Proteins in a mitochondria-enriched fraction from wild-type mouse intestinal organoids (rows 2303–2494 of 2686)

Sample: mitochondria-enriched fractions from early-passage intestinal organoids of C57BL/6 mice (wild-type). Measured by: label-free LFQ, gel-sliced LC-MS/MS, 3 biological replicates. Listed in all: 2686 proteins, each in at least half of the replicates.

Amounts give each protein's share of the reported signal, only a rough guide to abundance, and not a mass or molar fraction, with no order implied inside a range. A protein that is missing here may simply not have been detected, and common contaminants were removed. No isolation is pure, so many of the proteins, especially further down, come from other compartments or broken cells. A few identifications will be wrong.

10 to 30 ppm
- Abat, 4-aminobutyrate aminotransferase, mitochondrial [P61922] | usual location: mitochondrion
- Acadsb, Short/branched chain specific acyl-CoA dehydrogenase, mitochondrial [Q9DBL1] | usual location: mitochondrion
- Ace, Angiotensin-converting enzyme [P09470] | usual location: cell membrane and cytoplasm
- Acin1, Apoptotic chromatin condensation inducer in the nucleus [Q9JIX8] | usual location: nucleus and nucleoplasm
- Actr1b, Beta-centractin [Q8R5C5] | usual location: cytoplasm and cytoskeleton
- Adprh, ADP-ribosylhydrolase ARH1 [P54923]
- Akr1b1, Aldo-keto reductase family 1 member B1 [P45376] | usual location: cytoplasm
- Akr1b7, Aldo-keto reductase family 1 member B7 [P21300] | usual location: cytoplasm
- Akr1b8, Aldose reductase-related protein 2 [P45377] | usual location: cytoplasm
- Alad, Delta-aminolevulinic acid dehydratase [P10518] | usual location: cytoplasm and cytosol
- Aldh6a1, Methylmalonate-semialdehyde/malonate-semialdehyde dehydrogenase [acylating], mitochondrial [Q9EQ20] | usual location: mitochondrion
- Ankrd13a, Ankyrin repeat domain-containing protein 13A [Q80UP5] | usual location: cell membrane and late endosome
- Apeh, Acylamino-acid-releasing enzyme [Q8R146] | usual location: cytoplasm
- Arhgap27, Rho GTPase-activating protein 27 [A2AB59] | usual location: cytoplasm and membrane
- Arl8a, ADP-ribosylation factor-like protein 8A [Q8VEH3] | usual location: late endosome membrane and lysosome
- Arpc5l, Actin-related protein 2/3 complex subunit 5-like protein [Q9D898] | usual location: cytoplasm and cytoskeleton
- Arpin, Arpin [Q9D0A3] | usual location: cell projection and lamellipodium
- Atp6v1c1, V-type proton ATPase subunit C 1 [Q9Z1G3] | usual location: cytoplasmic vesicle and secretory vesicle
- Atxn2, Ataxin-2 [O70305] | usual location: cytoplasm
- B3gnt3, N-acetyllactosaminide beta-1,3-N-acetylglucosaminyltransferase 3 [Q5JCS9] | usual location: Golgi
- Babam2, BRISC and BRCA1-A complex member 2 [Q8K3W0] | usual location: cytoplasm and nucleus
- Baiap2l2, BAR/IMD domain-containing adapter protein 2-like 2 [Q80Y61] | usual location: cell membrane and cell junction
- Bphl, Serine hydrolase BPHL [Q8R164] | usual location: mitochondrion
- Calml4, Calmodulin-like protein 4 [Q91WQ9] | usual location: cell projection and microvillus
- Cast, Calpastatin [Q8CE80]
- Cdk11b, Cyclin-dependent kinase 11B [P24788]
- Cds2, Phosphatidate cytidylyltransferase 2 [Q99L43] | usual location: endoplasmic reticulum
- Cdv3, Protein CDV3 [Q4VAA2] | usual location: cytoplasm
- Chgb, Secretogranin-1 [P16014] | usual location: secreted
- Chordc1, Cysteine and histidine-rich domain-containing protein 1 [Q9D1P4]
- Cideb, Lipid transferase CIDEB [O70303] | usual location: lipid droplet and endoplasmic reticulum
- Cmas, N-acylneuraminate cytidylyltransferase [Q99KK2] | usual location: nucleus
- Cmtm4, CKLF-like MARVEL transmembrane domain-containing protein 4 [Q8CJ61] | usual location: membrane
- Colgalt1, Procollagen galactosyltransferase 1 [Q8K297] | usual location: endoplasmic reticulum
- Coq8a, Atypical kinase COQ8A, mitochondrial [Q60936] | usual location: mitochondrion
- Cr1l, Complement component receptor 1-like protein [Q64735] | usual location: membrane
- Crk, Adapter molecule crk [Q8JZR2]
- Csk, Tyrosine-protein kinase CSK [P41241] | usual location: cytoplasm and cell membrane
- Csnk1d, Casein kinase I isoform delta [Q9DC28] | usual location: cytoplasm and nucleus
- Csnk1g3/Csnk1g2, Casein kinase I isoform gamma-3 [Q8C4X2] | usual location: cytoplasm
- Ctsz, Cathepsin Z [Q9WUU7] | usual location: lysosome
- Cyp20a1, Cytochrome P450 20A1 [Q8BKE6] | usual location: membrane
- Cyp4f13, Cytochrome P450 CYP4F13 [Q99N19]
- Cyrib, CYFIP-related Rac1 interactor B [Q921M7] | usual location: membrane and mitochondrion
- Dcp1a, mRNA-decapping enzyme 1A [Q91YD3] | usual location: cytoplasm and p-body
- Dcps, m7GpppX diphosphatase [Q9DAR7] | usual location: cytoplasm and nucleus
- Dctn4, Dynactin subunit 4 [Q8CBY8] | usual location: cytoplasm and cytoskeleton
- Dhx36, ATP-dependent DNA/RNA helicase DHX36 [Q8VHK9] | usual location: nucleus and cytoplasm
- Dhx38, DEAH (Asp-Glu-Ala-His) box polypeptide 38 [Q80X98]
- Dip2b, Disco-interacting protein 2 homolog B [Q3UH60] | usual location: cell projection and dendrite
- Dop1b, Protein DOP1B [Q3UHQ6] | usual location: early endosome membrane and Golgi
- Dpp3, Dipeptidyl peptidase 3 [Q99KK7] | usual location: cytoplasm and cytosol
- Drg2, Developmentally-regulated GTP-binding protein 2 [Q9QXB9] | usual location: nucleus and cytoplasm
- Dynlrb1, Dynein light chain roadblock-type 1 [P62627] | usual location: cytoplasm and cytoskeleton
- Ears2, Nondiscriminating glutamyl-tRNA synthetase EARS2, mitochondrial [Q9CXJ1] | usual location: mitochondrion
- Edem3, ER degradation-enhancing alpha-mannosidase-like protein 3 [Q2HXL6] | usual location: endoplasmic reticulum
- Eif2b2, Translation initiation factor eIF2B subunit beta [Q99LD9] | usual location: cytoplasm and cytosol
- Eif2b3, Eukaryotic translation initiation factor 2B, subunit 3 [B1AUN3]
- Eif3j1/Eif3j2, Eukaryotic translation initiation factor 3 subunit J-A [Q3UGC7] | usual location: cytoplasm
- Emc4, ER membrane protein complex subunit 4 [Q9CZX9] | usual location: endoplasmic reticulum
- Emc8, ER membrane protein complex subunit 8 [O70378] | usual location: endoplasmic reticulum
- Engase, Cytosolic endo-beta-N-acetylglucosaminidase [Q8BX80] | usual location: cytoplasm and cytosol
- Epb41l4b, Band 4.1-like protein 4B [Q9JMC8] | usual location: cytoplasm and cell junction
- Fam114a2, Protein FAM114A2 [Q8VE88]
- Fam241b, Protein FAM241B [Q9D882] | usual location: membrane
- Fam3b, Protein FAM3B [Q9D309] | usual location: secreted
- Fam3c, Protein FAM3C [Q91VU0] | usual location: secreted and cytoplasmic vesicle
- Fam98b, Protein FAM98B [Q80VD1] | usual location: nucleus and cytoplasm
- Far2, Fatty acyl-CoA reductase 2 [Q7TNT2] | usual location: peroxisome
- Fcho2, F-BAR domain only protein 2 [Q3UQN2] | usual location: membrane and clathrin-coated pit
- Fchsd2, F-BAR and double SH3 domains protein 2 [Q3USJ8] | usual location: cytoplasm and cell junction
- Fhip1b, FHF complex subunit HOOK-interacting protein 1B [Q3U2I3]
- Flvcr1, Choline/ethanolamine transporter FLVCR1 [B2RXV4] | usual location: cell membrane and mitochondrion
- Frk, Tyrosine-protein kinase FRK [Q922K9] | usual location: cytoplasm and nucleus
- Frmd8, FERM domain-containing protein 8 [Q3UFK8] | usual location: cytoplasm and cytosol
- Fryl, FRY-like transcription coactivator [F8VQ05]
- Fuca2, Plasma alpha-L-fucosidase [Q99KR8] | usual location: secreted
- Fyco1, FYVE and coiled-coil domain-containing protein 1 [Q8VDC1] | usual location: cytoplasmic vesicle and autophagosome
- Galnt2, Polypeptide N-acetylgalactosaminyltransferase 2 [Q6PB93] | usual location: Golgi and secreted
- Gda, Guanine deaminase [Q9R111]
- Gemin4, Gem (Nuclear organelle) associated protein 4 [Q6P6L6]
- Gmppa, Mannose-1-phosphate guanylyltransferase regulatory subunit alpha [Q922H4] | usual location: cytoplasm
- Golga1, Golgin subfamily A member 1 [Q9CW79] | usual location: Golgi and cytoplasmic vesicle
- Golph3l, Golgi phosphoprotein 3-like [Q8R088] | usual location: Golgi
- Gpaa1, GPI-anchor transamidase component GPAA1 [Q9WTK3] | usual location: endoplasmic reticulum
- Grb2, Growth factor receptor-bound protein 2 [Q60631] | usual location: nucleus and cytoplasm
- Grsf1, G-rich sequence factor 1 [Q8C5Q4] | usual location: mitochondrion
- Hectd1, E3 ubiquitin-protein ligase HECTD1 [Q69ZR2]
- Hpgd, 15-hydroxyprostaglandin dehydrogenase [NAD(+)] [Q8VCC1] | usual location: cytoplasm
- Ifi27l2b, Interferon alpha-inducible protein 27-like protein 2B [Q8VC49] | usual location: mitochondrion
- Ifngr1, Interferon gamma receptor 1 [P15261] | usual location: cell membrane
- Ilk, Scaffold protein ILK [O55222] | usual location: cell junction and focal adhesion
- Impa2, Inositol monophosphatase 2 [Q91UZ5] | usual location: cytoplasm
- Irak4, Interleukin-1 receptor-associated kinase 4 [Q8R4K2] | usual location: cytoplasm
- Irf6, Interferon regulatory factor 6 [P97431] | usual location: nucleus and cytoplasm
- Itm2b, Integral membrane protein 2B [O89051] | usual location: Golgi and cell membrane
- Kif11, Kinesin-like protein KIF11 [Q6P9P6] | usual location: cytoplasm and cytoskeleton
- Kpna6, Importin subunit alpha-7 [O35345] | usual location: cytoplasm
- Lamtor2, Ragulator complex protein LAMTOR2 [Q9JHS3] | usual location: late endosome membrane and lysosome
- Lars2, Probable leucine--tRNA ligase, mitochondrial [Q8VDC0] | usual location: mitochondrion
- Lgr4, Leucine-rich repeat-containing G-protein coupled receptor 4 [A2ARI4] | usual location: cell membrane
- Lmbrd2, G-protein coupled receptor-associated protein LMBRD2 [Q8C561] | usual location: cell membrane
- Lyn, Tyrosine-protein kinase Lyn [P25911] | usual location: cell membrane and nucleus
- Mad2l1, Mitotic spindle assembly checkpoint protein MAD2A [Q9Z1B5] | usual location: nucleus and chromosome
- Mapre2, Microtubule-associated protein RP/EB family member 2 [Q8R001] | usual location: cytoplasm and cytoskeleton
- Mboat7, Membrane-bound acylglycerophosphatidylinositol O-acyltransferase MBOAT7 [Q8CHK3] | usual location: endoplasmic reticulum
- Mecr, Enoyl-[acyl-carrier-protein] reductase, mitochondrial [Q9DCS3] | usual location: mitochondrion
- Mospd2, Motile sperm domain-containing protein 2 [Q9CWP6] | usual location: endoplasmic reticulum
- Mrps16, Small ribosomal subunit protein bS16m [Q9CPX7] | usual location: mitochondrion
- Mrps21, Small ribosomal subunit protein bS21m [P58059] | usual location: mitochondrion
- Mrps25, Small ribosomal subunit protein mS25 [Q9D125] | usual location: mitochondrion
- Ms4a10, Membrane-spanning 4-domains subfamily A member 10 [Q99N03] | usual location: membrane
- Mtatp6, ATP synthase F(0) complex subunit a [P00848] | usual location: mitochondrion
- Mtch1, Mitochondrial carrier homolog 1 [Q791T5] | usual location: mitochondrion
- Mtif2, Translation initiation factor IF-2, mitochondrial [Q91YJ5] | usual location: mitochondrion
- Muc4, Mucin-4 [Q8JZM8] | usual location: cell membrane and secreted
- Myorg, Myogenesis-regulating glycosidase [Q69ZQ1] | usual location: nucleus and endoplasmic reticulum
- Ncbp1, Nuclear cap-binding protein subunit 1 [Q3UYV9] | usual location: nucleus and cytoplasm
- Ndufaf7, Protein arginine methyltransferase NDUFAF7, mitochondrial [Q9CWG8] | usual location: mitochondrion
- Nelfb, Negative elongation factor B [Q8C4Y3] | usual location: nucleus
- Nup133, Nuclear pore complex protein Nup133 [Q8R0G9] | usual location: nucleus and nuclear pore complex
- Nup88, Nuclear pore complex protein Nup88 [Q8CEC0] | usual location: nucleus and nuclear pore complex
- Nxf1, Nuclear RNA export factor 1 [Q99JX7] | usual location: nucleus and nucleoplasm
- Ormdl2, ORM1-like protein 2 [Q9CQZ0] | usual location: endoplasmic reticulum
- Parp4, Protein mono-ADP-ribosyltransferase PARP4 [E9PYK3] | usual location: cytoplasm and nucleus
- Patj, InaD-like protein [Q63ZW7] | usual location: cell junction and tight junction
- Pcca, Propionyl-CoA carboxylase alpha chain, mitochondrial [Q91ZA3] | usual location: mitochondrion
- Pcdh1, Protocadherin 1 [Q8CFX3]
- Pcyt2, Ethanolamine-phosphate cytidylyltransferase [Q922E4]
- Pdf, Peptide deformylase, mitochondrial [S4R2K0] | usual location: mitochondrion
- Pelp1, Proline-, glutamic acid- and leucine-rich protein 1 [Q9DBD5] | usual location: nucleus and nucleolus
- Pfas, Phosphoribosylformylglycinamidine synthase [Q5SUR0] | usual location: cytoplasm
- Pfkm, ATP-dependent 6-phosphofructokinase, muscle type [P47857] | usual location: cytoplasm and cell projection
- Phactr4, Phosphatase and actin regulator 4 [Q501J7] | usual location: cytoplasm and cell projection
- Plbd1, Phospholipase B-like 1 [Q8VCI0] | usual location: lysosome
- Pml, Protein PML [Q60953] | usual location: nucleus and nucleoplasm
- Ppa2, Inorganic pyrophosphatase 2, mitochondrial [Q91VM9] | usual location: mitochondrion
- Ppp3ca, Protein phosphatase 3 catalytic subunit alpha [P63328] | usual location: cytoplasm and cell membrane
- Prkci, Protein kinase C iota type [Q62074] | usual location: cytoplasm and membrane
- Prpf31, U4/U6 small nuclear ribonucleoprotein Prp31 [Q8CCF0] | usual location: nucleus and cajal body
- Prpf6, Pre-mRNA-processing factor 6 [Q91YR7] | usual location: nucleus and nucleoplasm
- Prps2, Ribose-phosphate pyrophosphokinase 2 [Q9CS42]
- Ptgr3, Prostaglandin reductase-3 [Q8BGC4] | usual location: peroxisome
- Ptp4a2, Protein tyrosine phosphatase type IVA 2 [O70274] | usual location: cell membrane and early endosome
- Pus7, Pseudouridylate synthase 7 homolog [Q91VU7] | usual location: nucleus
- Pvr, Poliovirus receptor [Q8K094]
- Rab3gap1, Rab3 GTPase-activating protein catalytic subunit [Q80UJ7] | usual location: cytoplasm and endoplasmic reticulum
- Rabgap1l, Rab GTPase-activating protein 1-like [A6H6A9] | usual location: early endosome and Golgi
- Rap2c, Ras-related protein Rap-2c [Q8BU31] | usual location: cytoplasm and recycling endosome membrane
- Rbm12, RNA-binding protein 12 [Q8R4X3] | usual location: nucleus
- Rcc2, Protein RCC2 [Q8BK67] | usual location: nucleus and nucleolus
- Retreg3, Reticulophagy regulator 3 [Q9CQV4] | usual location: endoplasmic reticulum
- Sar1a, Small COPII coat GTPase SAR1A [P36536] | usual location: endoplasmic reticulum and Golgi
- Scly, Selenocysteine lyase [Q9JLI6] | usual location: cytoplasm and cytosol
- Shmt1, Serine hydroxymethyltransferase, cytosolic [P50431] | usual location: cytoplasm
- Slc29a1, Equilibrative nucleoside transporter 1 [Q9JIM1] | usual location: basolateral cell membrane and apical cell membrane
- Slc39a11, Zinc transporter ZIP11 [Q8BWY7] | usual location: cell membrane and nucleus
- Slc39a7, Zinc transporter SLC39A7 [Q31125] | usual location: endoplasmic reticulum and Golgi
- Slc7a5, Large neutral amino acids transporter small subunit 1 [Q9Z127] | usual location: apical cell membrane and cell membrane
- Slc9a8, Sodium/hydrogen exchanger 8 [Q8R4D1] | usual location: Golgi and endosome
- Slco2b1, Solute carrier organic anion transporter family member 2B1 [Q8BXB6] | usual location: cell membrane and basal cell membrane
- Smim20, Small integral membrane protein 20 [D3Z7Q2] | usual location: mitochondrion and secreted
- Snrpa1, U2 small nuclear ribonucleoprotein A' [P57784] | usual location: nucleus
- Snu13, NHP2-like protein 1 [Q9D0T1] | usual location: nucleus and nucleolus
- Sod1, Superoxide dismutase [Cu-Zn] [P08228] | usual location: cytoplasm and nucleus
- St3gal6, Type 2 lactosamine alpha-2,3-sialyltransferase [Q8VIB3] | usual location: Golgi
- Taf15, TAF15 RNA polymerase II, TATA box binding protein (TBP)-associated factor [Q8BQ46]
- Tcerg1, Transcription elongation regulator 1 [Q8CGF7] | usual location: nucleus
- Tgm2, Protein-glutamine gamma-glutamyltransferase 2 [P21981] | usual location: cytoplasm and cytosol
- Thada, tRNA (32-2'-O)-methyltransferase regulator THADA [A8C756]
- Tm9sf1, Transmembrane 9 superfamily member 1 [Q9DBU0] | usual location: lysosome and cytoplasmic vesicle
- Tmem109, Voltage-gated monoatomic cation channel TMEM109 [Q3UBX0] | usual location: nucleus and endoplasmic reticulum
- Tmprss4, Transmembrane protease serine 4 [Q8VCA5] | usual location: cell membrane and secreted
- Tmtc3, Protein O-mannosyl-transferase TMTC3 [Q8BRH0] | usual location: membrane and endoplasmic reticulum
- Tmx1, Thioredoxin-related transmembrane protein 1 [Q8VBT0] | usual location: endoplasmic reticulum and mitochondrion
- Trmt2a, tRNA (uracil-5-)-methyltransferase homolog A [Q8BNV1] | usual location: cytoplasm and cytosol
- Tstd1, Thiosulfate sulfurtransferase (rhodanese)-like domain-containing 1 [E9PY03]
- Ttc7a, Tetratricopeptide repeat protein 7A [Q8BGB2] | usual location: cytoplasm and cell membrane
- Txnip, Thioredoxin-interacting protein [Q8BG60] | usual location: cytoplasm
- Txnrd2, Thioredoxin reductase 2, mitochondrial [Q9JLT4] | usual location: mitochondrion
- Ube2j1, Ubiquitin-conjugating enzyme E2 J1 [Q9JJZ4] | usual location: endoplasmic reticulum
- Ubtf, Nucleolar transcription factor 1 [P25976] | usual location: nucleus and nucleolus
- Ugt2b36, UDP-glucuronosyltransferase [Q3UEP4]
- Vcpip1, Deubiquitinating protein VCPIP1 [Q8CDG3] | usual location: nucleus and cytoplasm
- Vps11, Vacuolar protein sorting-associated protein 11 homolog [Q91W86] | usual location: late endosome membrane and lysosome
- Vps18, Vacuolar protein sorting-associated protein 18 homolog [Q8R307] | usual location: late endosome membrane and lysosome
- Vps45, Vacuolar protein sorting-associated protein 45 [P97390] | usual location: Golgi and endosome membrane
- Vps50, Syndetin [Q8CI71] | usual location: recycling endosome and membrane
- Xrcc6, X-ray repair cross-complementing protein 6 [P23475] | usual location: nucleus and chromosome
- Xylb, Xylulose kinase [Q3TNA1]
- Zc3h15, Zinc finger CCCH domain-containing protein 15 [Q3TIV5] | usual location: cytoplasm and nucleus
- Zdhhc13, Palmitoyltransferase ZDHHC13 [Q9CWU2] | usual location: Golgi and cytoplasmic vesicle membrane